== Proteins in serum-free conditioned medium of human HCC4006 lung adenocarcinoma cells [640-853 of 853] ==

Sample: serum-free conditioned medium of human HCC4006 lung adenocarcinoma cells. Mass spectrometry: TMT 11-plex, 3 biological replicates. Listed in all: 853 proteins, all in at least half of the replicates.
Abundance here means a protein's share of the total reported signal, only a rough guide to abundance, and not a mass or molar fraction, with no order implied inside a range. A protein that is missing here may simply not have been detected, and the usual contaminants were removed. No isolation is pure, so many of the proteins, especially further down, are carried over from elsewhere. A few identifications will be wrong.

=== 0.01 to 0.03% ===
Putative protein-lysine deacylase ABHD14B (ABHD14B): usual location: cytoplasm and nucleus; Acetyl-CoA acetyltransferase, cytosolic (ACAT2): usual location: cytoplasm and cytosol; Low molecular weight phosphotyrosine protein phosphatase (ACP1): usual location: cytoplasm; Actin, alpha skeletal muscle (ACTA1): usual location: cytoplasm and cytoskeleton; Alpha-centractin (ACTR1A): usual location: cytoplasm and cytoskeleton; Disintegrin and metalloproteinase domain-containing protein 17 (ADAM17): usual location: cell membrane; Aminoacyl tRNA synthase complex-interacting multifunctional protein 1 (AIMP1): usual location: nucleus and cytoplasm; Aldo-keto reductase family 1 member A1 (AKR1A1): usual location: cytoplasm and cytosol; Angiogenin (ANG): usual location: secreted and nucleus; AP-1 complex subunit beta-1 (AP1B1): usual location: Golgi and cytoplasmic vesicle; AP-2 complex subunit alpha-1 (AP2A1): usual location: cell membrane and membrane; Apoptosis inhibitor 5 (API5): usual location: nucleus and cytoplasm; Amphiregulin (AREG): usual location: membrane; Actin-related protein 2/3 complex subunit 1B (ARPC1B): usual location: cytoplasm and cytoskeleton; Tyrosine-protein kinase receptor UFO (AXL): usual location: cell membrane; UDP-GlcNAc:betaGal beta-1,3-N-acetylglucosaminyltransferase 7 (B3GNT7): usual location: Golgi.
Barrier-to-autointegration factor (BANF1): usual location: nucleus and chromosome; Basal cell adhesion molecule (BCAM): usual location: cell membrane; B-cell receptor-associated protein 31 (BCAP31): usual location: endoplasmic reticulum; Flavin reductase (NADPH) (BLVRB): usual location: cytoplasm; BolA-like protein 2 (BOLA2): usual location: cytoplasm and nucleus; Biotinidase (BTD): usual location: secreted and extracellular space; Calpain-1 catalytic subunit (CAPN1): usual location: cytoplasm and cell membrane; F-actin-capping protein subunit beta (CAPZB): usual location: cytoplasm and cytoskeleton; Calpastatin (CAST); CD81 antigen (CD81): usual location: cell membrane and basolateral cell membrane; Hsp90 co-chaperone Cdc37 (CDC37): usual location: cytoplasm; Cadherin-13 (CDH13): usual location: cell membrane and cytoplasm; Choriogonadotropin subunit beta 3 (CGB3): usual location: secreted; Clathrin light chain A (CLTA): usual location: cytoplasmic vesicle membrane and membrane; UMP-CMP kinase (CMPK1): usual location: nucleus and cytoplasm; CCHC-type zinc finger nucleic acid binding protein (CNBP): usual location: nucleus and cytoplasm.
Calponin-2 (CNN2); Cartilage oligomeric matrix protein (COMP): usual location: secreted and extracellular space; Coatomer subunit beta' (COPB2): usual location: cytoplasm and cytosol; Probable serine carboxypeptidase CPVL (CPVL); Cysteine-rich motor neuron 1 protein (CRIM1): usual location: secreted and cell membrane; Di-N-acetylchitobiase (CTBS): usual location: lysosome; Cystathionine gamma-lyase (CTH): usual location: cytoplasm; Catenin alpha-1 (CTNNA1): usual location: cytoplasm and cytoskeleton; Catenin beta-1 (CTNNB1): usual location: cytoplasm and nucleus; CYFIP-related Rac1 interactor B (CYRIB): usual location: membrane and mitochondrion; Drebrin-like protein (DBNL): usual location: cytoplasm and cytoskeleton; Epithelial discoidin domain-containing receptor 1 (DDR1): usual location: cell membrane and secreted; Dickkopf-related protein 3 (DKK3): usual location: secreted; DnaJ homolog subfamily C member 8 (DNAJC8): usual location: nucleus; Eukaryotic translation initiation factor 1A, X-chromosomal (EIF1AX): usual location: cytoplasm; Eukaryotic translation initiation factor 2A (EIF2A).
Eukaryotic translation initiation factor 2 subunit 3 (EIF2S3): usual location: cytoplasm and cytosol; Eukaryotic translation initiation factor 3 subunit D (EIF3D): usual location: cytoplasm; Eukaryotic translation initiation factor 3 subunit I (EIF3I): usual location: cytoplasm; Eukaryotic translation initiation factor 4 gamma 1 (EIF4G1): usual location: cytoplasm and nucleus; ELAV-like protein 1 (ELAVL1): usual location: cytoplasm and nucleus; Elongin-B (ELOB): usual location: nucleus; Echinoderm microtubule-associated protein-like 4 (EML4): usual location: cytoplasm and cytoskeleton; Mammalian ependymin-related protein 1 (EPDR1): usual location: lysosome and secreted; Ephrin type-B receptor 2 (EPHB2): usual location: cell membrane and cell projection; Endoplasmic reticulum resident protein 29 (ERP29): usual location: endoplasmic reticulum and melanosome; S-formylglutathione hydrolase (ESD): usual location: cytoplasm and cytoplasmic vesicle; Fatty acid-binding protein 5 (FABP5): usual location: cytoplasm and nucleus; Leucine-rich repeat transmembrane protein FLRT2 (FLRT2): usual location: cell membrane and endoplasmic reticulum; Ras GTPase-activating protein-binding protein 2 (G3BP2): usual location: cytoplasm and stress granule; Galactose mutarotase (GALM): usual location: cytoplasm; N-acetylgalactosamine-6-sulfatase (GALNS): usual location: lysosome.
Polypeptide N-acetylgalactosaminyltransferase 3 (GALNT3): usual location: Golgi; Glutamate--cysteine ligase catalytic subunit (GCLC); Glucosamine-6-phosphate deaminase 1 (GNPDA1): usual location: cytoplasm; N-acetylglucosamine-1-phosphotransferase subunit gamma (GNPTG): usual location: secreted and Golgi; Eukaryotic peptide chain release factor GTP-binding subunit ERF3A (GSPT1); Glutathione reductase, mitochondrial (GSR): usual location: mitochondrion and cytoplasm; Glycogenin-1 (GYG1): usual location: cytoplasm and nucleus; Non-histone chromosomal protein HMG-14 (HMGN1): usual location: nucleus and cytoplasm; Intercellular adhesion molecule 1 (ICAM1): usual location: membrane; Insulin-like growth factor 2 (IGF2): usual location: secreted; Inhibin beta A chain (INHBA): usual location: secreted; Integrin alpha-6 (ITGA6): usual location: cell membrane; Integrin beta-4 (ITGB4): usual location: cell membrane and cell junction; Junction plakoglobin (JUP): usual location: cell junction and adherens junction; Lysine--tRNA ligase (KARS1): usual location: cytoplasm and cytosol; Dyslexia-associated protein KIAA0319-like protein (KIAA0319L): usual location: cytoplasmic granule membrane and Golgi.
Kinectin (KTN1): usual location: endoplasmic reticulum; Laminin subunit alpha-4 (LAMA4): usual location: secreted and extracellular space; LIM domain and actin-binding protein 1 (LIMA1): usual location: cytoplasm and cell junction; Lumican (LUM): usual location: secreted and extracellular space; Core histone macro-H2A.1 (MACROH2A1): usual location: nucleus and chromosome; Protein mago nashi homolog (MAGOH): usual location: nucleus and cytoplasm; Mitogen-activated protein kinase 1 (MAPK1): usual location: cytoplasm and cytoskeleton; Melanotransferrin (MELTF): usual location: cell membrane; Interstitial collagenase (MMP1): usual location: secreted and extracellular space; Metallothionein-1X (MT1X); Myotrophin (MTPN): usual location: cytoplasm and nucleus; Neuroblastoma suppressor of tumorigenicity 1 (NBL1): usual location: secreted; BOS complex subunit NOMO2 (NOMO2): usual location: endoplasmic reticulum; Netrin-1 (NTN1): usual location: secreted and cytoplasm; Cleavage and polyadenylation specificity factor subunit 5 (NUDT21): usual location: nucleus and cytoplasm; Olfactomedin-like protein 3 (OLFML3): usual location: secreted.
Protein kinase C and casein kinase substrate in neurons protein 2 (PACSIN2): usual location: cytoplasm and cytoskeleton; Protocadherin-7 (PCDH7): usual location: cell membrane; Xaa-Pro dipeptidase (PEPD); Prefoldin subunit 2 (PFDN2): usual location: nucleus and cytoplasm; ATP-dependent 6-phosphofructokinase, platelet type (PFKP): usual location: cytoplasm; Profilin-2 (PFN2): usual location: cytoplasm and cytoskeleton; Membrane-associated progesterone receptor component 1 (PGRMC1): usual location: microsome membrane and smooth endoplasmic reticulum membrane; Putative phospholipase B-like 2 (PLBD2): usual location: lysosome; Pyridoxal phosphate homeostasis protein (PLPBP); Phospholipid transfer protein (PLTP): usual location: secreted and nucleus; Serine/threonine-protein phosphatase PP1-alpha catalytic subunit (PPP1CA): usual location: cytoplasm and nucleus; Protein phosphatase 1 regulatory subunit 14B (PPP1R14B): usual location: cytoplasm; Palmitoyl-protein thioesterase 1 (PPT1): usual location: lysosome and secreted; Lysosomal Pro-X carboxypeptidase (PRCP): usual location: lysosome; Endothelial protein C receptor (PROCR): usual location: membrane; Proteasome subunit alpha type-1 (PSMA1): usual location: cytoplasm and nucleus.
Proteasome subunit beta type-1 (PSMB1): usual location: cytoplasm and nucleus; Proteasome subunit beta type-3 (PSMB3): usual location: cytoplasm and nucleus; 26S proteasome non-ATPase regulatory subunit 12 (PSMD12); Phosphoserine phosphatase (PSPH): usual location: cytoplasm and cytosol; Prostaglandin reductase 1 (PTGR1): usual location: cytoplasm; Receptor-type tyrosine-protein phosphatase zeta (PTPRZ1): usual location: cell membrane and secreted; Ras-related protein Rab-11B (RAB11B): usual location: recycling endosome membrane and cytoplasmic vesicle; Ras-related protein Rab-7a (RAB7A): usual location: cytoplasmic vesicle and phagosome membrane; Ras-related C3 botulinum toxin substrate 1 (RAC1): usual location: cell membrane and melanosome; Retinoic acid receptor responder protein 2 (RARRES2): usual location: secreted; RNA-binding protein 8A (RBM8A): usual location: nucleus and cytoplasm; Protein RCC2 (RCC2): usual location: nucleus and nucleolus; Oligoribonuclease, mitochondrial (REXO2): usual location: mitochondrion and cytoplasm; Ribonuclease 4 (RNASE4): usual location: secreted; Ribulose-phosphate 3-epimerase (RPE); Small ribosomal subunit protein uS13 (RPS18): usual location: cytoplasm.
RNA transcription, translation and transport factor protein (RTRAF): usual location: nucleus and cytoplasm; Scaffold attachment factor B1 (SAFB): usual location: nucleus; Protein transport protein Sec23A (SEC23A): usual location: cytoplasmic vesicle and copii-coated vesicle membrane; Septin-7 (SEPTIN7): usual location: cytoplasm and chromosome; Secreted frizzled-related protein 1 (SFRP1): usual location: secreted; Adapter SH3BGRL (SH3BGRL): usual location: cytoplasm and cytosol; Tyrosine-protein phosphatase non-receptor type substrate 1 (SIRPA): usual location: membrane; Zinc transporter ZIP10 (SLC39A10): usual location: cell membrane and apical cell membrane; Staphylococcal nuclease domain-containing protein 1 (SND1): usual location: cytoplasm and nucleus; Sortilin (SORT1): usual location: Golgi and endosome membrane; Lupus La protein (SSB): usual location: nucleus; Serine-threonine kinase receptor-associated protein (STRAP): usual location: cytoplasm and nucleus; Small ubiquitin-related modifier 3 (SUMO3): usual location: cytoplasm and nucleus; FACT complex subunit SPT16 (SUPT16H): usual location: nucleus and chromosome; Triokinase/FMN cyclase (TKFC); Transmembrane protein 132A (TMEM132A): usual location: Golgi and endoplasmic reticulum.
Tropomodulin-3 (TMOD3): usual location: cytoplasm and cytoskeleton; Transportin-1 (TNPO1): usual location: cytoplasm and nucleus; Tumor protein D52 (TPD52); Tropomyosin alpha-3 chain (TPM3): usual location: cytoplasm and cytoskeleton; Transcription intermediary factor 1-beta (TRIM28): usual location: nucleus; Tubulin alpha-4A chain (TUBA4A): usual location: cytoplasm and cytoskeleton; Tryptophan--tRNA ligase, cytoplasmic (WARS1): usual location: cytoplasm; X-ray repair cross-complementing protein 6 (XRCC6): usual location: nucleus and chromosome.

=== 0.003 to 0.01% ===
Adenylosuccinate synthetase isozyme 2 (ADSS2): usual location: cytoplasm and mitochondrion; Afamin (AFM): usual location: secreted; Alpha-aminoadipic semialdehyde dehydrogenase (ALDH7A1): usual location: cytoplasm and cytosol; AP-1 complex subunit gamma-1 (AP1G1): usual location: Golgi and cytoplasmic vesicle; Actin-related protein 2/3 complex subunit 1A (ARPC1A): usual location: cytoplasm and cytoskeleton; Argininosuccinate lyase (ASL); Asparagine synthetase [glutamine-hydrolyzing] (ASNS); Brain acid soluble protein 1 (BASP1): usual location: cell membrane and cell projection; Bcl-2-associated transcription factor 1 (BCLAF1): usual location: cytoplasm and nucleus; Monocyte differentiation antigen CD14 (CD14): usual location: cell membrane and secreted; Cell division control protein 42 homolog (CDC42): usual location: cell membrane and cytoplasm; Chitinase domain-containing protein 1 (CHID1): usual location: secreted and lysosome; Chordin-like protein 1 (CHRDL1): usual location: secreted; Carboxypeptidase B2 (CPB2): usual location: secreted; Cathepsin S (CTSS): usual location: lysosome and secreted; Dihydropyrimidinase-related protein 2 (DPYSL2): usual location: cytoplasm and cytosol.
Extracellular matrix protein 1 (ECM1): usual location: secreted and extracellular space; Alpha-endosulfine (ENSA): usual location: cytoplasm; Fibulin-5 (FBLN5): usual location: secreted and extracellular space; Four and a half LIM domains protein 1 (FHL1): usual location: cytoplasm and nucleus; N-acetylgalactosaminyltransferase 7 (GALNT7): usual location: Golgi; Beta-galactosidase (GLB1): usual location: lysosome and cytoplasm; Glutaredoxin-3 (GLRX3): usual location: cytoplasm and cytosol; N-acetylglucosamine-6-sulfatase (GNS): usual location: lysosome; Protein jagged-1 (JAG1): usual location: membrane and cell membrane; Jupiter microtubule associated homolog 2 (JPT2): usual location: cytoplasm and nucleus; MAM domain-containing protein 2 (MAMDC2): usual location: secreted and extracellular space; Myristoylated alanine-rich C-kinase substrate (MARCKS): usual location: cell membrane and cytoplasm; Methionine adenosyltransferase 2 subunit beta (MAT2B); Protein MIX23 (MIX23); Collagenase 3 (MMP13): usual location: secreted and extracellular space; Ubiquitin-like protein NEDD8 (NEDD8): usual location: nucleus.
Sialidase-1 (NEU1): usual location: lysosome and cell membrane; Neuronal cell adhesion molecule (NRCAM): usual location: cell membrane and cell projection; Olfactomedin-like protein 2A (OLFML2A): usual location: secreted; PDZ and LIM domain protein 7 (PDLIM7): usual location: cytoplasm and cytoskeleton; Pyridoxal kinase (PDXK): usual location: cytoplasm and cytosol; Elafin (PI3): usual location: secreted; Major prion protein (PRNP): usual location: cell membrane and Golgi; Receptor-type tyrosine-protein phosphatase S (PTPRS): usual location: cell membrane and cell projection; Large ribosomal subunit protein eL30 (RPL30): usual location: cytoplasm; Serum amyloid A-1 protein (SAA1): usual location: secreted; Retinoid-inducible serine carboxypeptidase (SCPEP1): usual location: secreted; Signal peptide, CUB and EGF-like domain-containing protein 3 (SCUBE3): usual location: secreted and cell surface; Septin-11 (SEPTIN11): usual location: cytoplasm and cytoskeleton; Epsilon-sarcoglycan (SGCE): usual location: cell membrane and sarcolemma; U1 small nuclear ribonucleoprotein A (SNRPA): usual location: nucleus; Sortilin-related receptor (SORL1): usual location: Golgi and endosome membrane.
Kunitz-type protease inhibitor 2 (SPINT2): usual location: cell membrane and cytoplasm; Osteopontin (SPP1): usual location: secreted; FACT complex subunit SSRP1 (SSRP1): usual location: nucleus and nucleolus; Tubulin-folding cofactor B (TBCB): usual location: cytoplasm and cytoskeleton; Trans-Golgi network integral membrane protein 2 (TGOLN2): usual location: cell membrane and Golgi; Lamina-associated polypeptide 2, isoform alpha (TMPO): usual location: nucleus and chromosome; Tropomyosin alpha-1 chain (TPM1): usual location: cytoplasm and cytoskeleton; Vacuolar protein sorting-associated protein 26A (VPS26A): usual location: cytoplasm and endosome membrane; von Willebrand factor A domain-containing protein 1 (VWA1): usual location: secreted and extracellular space; von Willebrand factor A domain-containing protein 2 (VWA2): usual location: secreted; Zyxin (ZYX): usual location: cytoplasm and cytoskeleton.

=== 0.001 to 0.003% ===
Ephrin type-B receptor 4 (EPHB4): usual location: cell membrane; Lamin-B2 (LMNB2): usual location: nucleus; Pigment epithelium-derived factor (SERPINF1): usual location: secreted and melanosome.